**Lipid changes in mouse bone marrow-derived macrophages after 48 h of TLR7 stimulation (rows 1–152 of 458)**

Mouse bone marrow-derived macrophages from wild-type animals were treated for 48 h with a TLR7 ligand or left untreated and profiled by shotgun lipidomics. TLR7 detects single-stranded RNA in endosomes and relies on the adaptor MyD88 for signalling.

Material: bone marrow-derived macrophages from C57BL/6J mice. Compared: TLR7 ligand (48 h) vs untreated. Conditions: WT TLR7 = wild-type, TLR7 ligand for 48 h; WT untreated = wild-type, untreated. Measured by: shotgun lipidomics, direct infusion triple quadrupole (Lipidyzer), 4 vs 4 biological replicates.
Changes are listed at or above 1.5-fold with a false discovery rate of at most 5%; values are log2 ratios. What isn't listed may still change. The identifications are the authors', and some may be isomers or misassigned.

Of 568 compounds compared, 442 were higher and 16 lower in “WT TLR7” than in “WT untreated”.

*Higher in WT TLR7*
metabolite,log2_ratio,replicates_agreeing,q
TG 16:0_31:0,+7.2,4/4,1e-15
TG 14:0_33:1,+6.9,4/4,1e-14
TG 16:0_31:1,+6.9,4/4,4e-15
TG 18:1_31:0,+6.5,4/4,4e-16
TG 16:0_33:1,+6.4,4/4,4e-16
TG 15:0_32:0,+6.2,4/4,6e-14
TG 14:0_32:0,+6.0,4/4,8e-16
TG 14:0_32:1,+6.0,4/4,9e-14
TG 16:0_33:2,+6.0,4/4,8e-16
TG 18:1_31:1,+6.0,4/4,2e-15
TG 18:0_31:0,+5.9,4/4,1e-15
TG 16:1_31:0,+5.9,4/4,1e-14
TG 16:0_30:0,+5.9,4/4,1e-15
TG 16:0_33:0,+5.9,4/4,8e-16
TG 15:0_34:1,+5.8,4/4,8e-16
TG 14:0_35:1,+5.8,4/4,9e-14
TG 16:1_30:0,+5.5,4/4,1e-13
TG 16:0_30:1,+5.5,4/4,1e-15
TG 14:0_34:1,+5.5,4/4,7e-15
TG 15:0_34:0,+5.4,4/4,2e-14
TG 22:6_33:1,+5.4,4/4,9e-14
TG 18:1_30:0,+5.3,4/4,4e-15
TG 16:0_32:1,+5.3,4/4,1e-15
TG 18:1_30:1,+5.2,4/4,7e-15
TG 16:1_33:1,+5.2,4/4,5e-14
TG 14:0_34:2,+5.2,4/4,3e-15
TG 18:1_33:1,+5.2,4/4,1e-15
TG 18:1_33:0,+5.2,4/4,1e-15
TG 18:0_33:1,+5.2,4/4,3e-15
TG 20:1_30:0,+5.1,4/4,7e-13
TG 16:1_33:0,+5.1,4/4,1e-15
TG 16:0_35:1,+5.0,4/4,1e-15
TG 16:0_32:2,+5.0,4/4,2e-14
TG 16:1_32:1,+4.9,4/4,2e-15
TG 15:0_36:1,+4.9,4/4,2e-15
TG 16:0_32:0,+4.9,4/4,4e-15
TG 14:0_34:0,+4.9,4/4,3e-15
TG 16:1_32:0,+4.8,4/4,8e-15
TG 16:0_40:8,+4.7,4/4,1e-12
TG 18:0_33:0,+4.7,4/4,3e-15
TG 17:0_32:0,+4.7,4/4,3e-14
TG 16:0_36:7,+4.7,4/4,8e-15
TG 18:0_30:0,+4.7,4/4,5e-15
TG 16:0_35:0,+4.7,4/4,1e-15
TG 14:0_36:2,+4.6,4/4,6e-15
TG 17:0_32:1,+4.6,4/4,7e-15
TG 15:0_34:2,+4.6,4/4,5e-12
TG 18:1_32:1,+4.6,4/4,4e-15
TG 16:0_35:2,+4.5,4/4,1e-15
TG 18:0_30:1,+4.5,4/4,2e-11
TG 15:0_36:2,+4.5,4/4,8e-14
TG 16:0_34:2,+4.5,4/4,3e-15
TG 16:0_34:1,+4.5,4/4,3e-15
TG 14:0_36:1,+4.5,4/4,6e-15
TG 18:1_32:0,+4.4,4/4,3e-15
TG 20:1_32:1,+4.4,4/4,1e-14
CE 14:0,+4.4,4/4,1e-13
TG 16:1_34:1,+4.3,4/4,3e-15
TG 16:0_37:1,+4.3,4/4,5e-14
TG 20:0_32:1,+4.3,4/4,4e-11
TG 16:0_40:1,+4.3,4/4,2e-13
TG 18:1_32:2,+4.3,4/4,4e-14
TG 16:1_34:2,+4.3,4/4,7e-15
TG 16:0_37:0,+4.2,4/4,9e-15
TG 14:0_38:2,+4.2,4/4,2e-13
TG 20:1_32:0,+4.2,4/4,7e-15
TG 17:0_34:1,+4.1,4/4,3e-15
TG 18:1_35:0,+4.1,4/4,1e-14
TG 20:0_32:0,+4.1,4/4,2e-13
TG 16:1_35:2,+4.1,4/4,2e-13
TG 22:6_32:0,+4.1,4/4,9e-14
TG 18:0_32:1,+4.1,4/4,2e-14
TG 16:1_35:1,+4.1,4/4,3e-14
TG 16:0_37:2,+4.1,4/4,7e-15
TG 16:0_40:2,+4.0,4/4,4e-13
TG 16:0_36:2,+4.0,4/4,6e-15
TG 18:1_40:1,+3.9,4/4,5e-12
TG 14:0_36:0,+3.9,4/4,2e-14
TG 18:1_34:1,+3.8,4/4,6e-15
TG 17:0_34:0,+3.8,4/4,9e-14
TG 16:0_34:0,+3.8,4/4,1e-14
TG 18:1_37:0,+3.8,4/4,8e-12
TG 16:0_38:6,+3.8,4/4,5e-13
TG 20:4_32:0,+3.8,4/4,1e-13
TG 18:1_35:1,+3.8,4/4,1e-14
TG 18:0_32:2,+3.8,4/4,9e-14
TG 18:1_34:2,+3.8,4/4,1e-14
TG 16:1_36:7,+3.8,4/4,1e-11
TG 16:1_34:0,+3.7,4/4,3e-14
TG 22:5_32:0,+3.7,4/4,2e-13
TG 16:0_38:0,+3.7,4/4,2e-14
TG 16:1_36:2,+3.7,4/4,9e-15
TG 18:1_37:1,+3.7,4/4,4e-14
TG 18:0_35:1,+3.7,4/4,2e-14
TG 18:0_32:0,+3.7,4/4,2e-14
TG 16:0_38:2,+3.6,4/4,8e-15
TG 16:0_36:1,+3.6,4/4,1e-14
TG 16:0_36:4,+3.6,4/4,2e-10
DG 14:0_16:0,+3.6,4/4,2e-12
TG 18:1_38:7,+3.6,4/4,5e-12
TG 17:0_30:0,+3.6,4/4,1e-12
TG 20:0_34:1,+3.6,4/4,5e-13
TG 20:1_34:1,+3.6,4/4,3e-14
TG 20:1_34:2,+3.6,4/4,3e-13
TG 16:0_38:1,+3.6,4/4,1e-14
TG 16:0_34:3,+3.6,4/4,3e-11
TG 16:0_40:7,+3.5,4/4,2e-13
TG 16:0_38:5,+3.5,4/4,1e-13
TG 18:2_32:0,+3.5,4/4,8e-14
TG 17:0_34:2,+3.5,4/4,1e-10
TG 18:0_34:2,+3.5,4/4,5e-14
TG 16:1_36:1,+3.4,4/4,4e-14
TG 17:0_36:2,+3.4,4/4,3e-13
TG 16:0_37:3,+3.4,4/4,5e-12
TG 18:1_40:2,+3.3,4/4,2e-13
TG 18:1_34:0,+3.3,4/4,3e-14
TG 22:6_34:1,+3.3,4/4,2e-13
TG 16:0_36:3,+3.3,4/4,3e-13
PE 18:0/14:1,+3.3,4/4,5e-12
TG 18:0_34:1,+3.3,4/4,4e-14

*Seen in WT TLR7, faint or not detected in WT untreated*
molecule,replicates_detected
TG 14:0_31:0,4/4
TG 16:0_29:0,4/4
PC 18:0/14:1,4/4
TG 18:1_29:0,4/4
TG 15:0_32:1,4/4
TG 16:0_28:0,4/4
TG 18:1_34:6,4/4
TG 15:0_30:0,4/4
TG 18:1_28:0,4/4
TG 16:0_39:1,4/4
PE 16:0/14:1,4/4
DG 14:0_14:0,4/4
TG 18:0_28:0,4/4
TG 16:1_31:1,4/4
PE 14:0/20:1,4/4
TG 18:1_39:1,4/4

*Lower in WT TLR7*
name,log2_ratio,replicates_agreeing,q
LPC 20:4,-1.3,3/3,4e-08
LPC 20:3,-1.2,3/3,1e-07
PC 18:1/20:3,-1.1,4/4,2e-09
PC 18:0/20:3,-1.0,4/4,1e-08
PC 18:0/20:4,-0.9,4/4,3e-09
PC 18:1/20:4,-0.8,4/4,3e-08
PC 18:2/18:2,-0.8,3/3,9e-06
PC 18:0/22:5,-0.7,4/4,7e-05
PE P-18:0/22:2,-0.6,4/4,3e-06
LPC 18:2,-0.6,4/4,0.0003

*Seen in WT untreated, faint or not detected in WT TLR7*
name,replicates_detected
PC 18:0/20:5,4/4
PC 18:2/20:1,4/4
PE 18:2/20:2,4/4
Cer 18:0;O2/18:1,4/4
LPC 20:2,4/4
PE O-18:0/22:2,4/4

Triacylglycerols dominate the increases, including many with odd-numbered or short saturated chains that are barely measurable in untreated cells. Lysophosphatidylcholines and phosphatidylcholines containing 20:3 or 20:4 chains fall, suggesting release of these polyunsaturated fatty acids from membrane phospholipids.